**TUBB1, Tubulin beta-1/beta-2 chain, Chlamydomonas reinhardtii**

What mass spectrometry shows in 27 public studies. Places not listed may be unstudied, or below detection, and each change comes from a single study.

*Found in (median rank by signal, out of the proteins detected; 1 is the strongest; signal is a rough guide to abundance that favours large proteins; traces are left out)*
• cultured cells  rank 20 of 2600 (18 studies, middle half 18 to 39)

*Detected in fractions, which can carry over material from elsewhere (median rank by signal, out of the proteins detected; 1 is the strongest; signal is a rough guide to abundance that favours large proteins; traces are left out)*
• cilia  rank 2 of 1000 (2 studies, 1 to 2)
• cultured cells, membranes  rank 5 of 1800 (1 study)
• cultured cells, cilia  rank 6 of 820 (1 study)
• flagella, membrane and matrix  rank 7 of 560 (1 study)
• cultured cells, nucleus  rank 7 of 460 (1 study)
• cultured cells, thylakoids  rank 32 of 2200 (1 study)
• cultured cells, lipid droplets  rank 99 of 390 (1 study)
• cultured cells, thylakoid membranes  rank 240 of 1300 (1 study)

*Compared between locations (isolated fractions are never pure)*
• low-density membrane vs thylakoid membrane [chloroplast membrane fractions from Chlamydomonas reinhardtii cells]: 12× lower (n=2)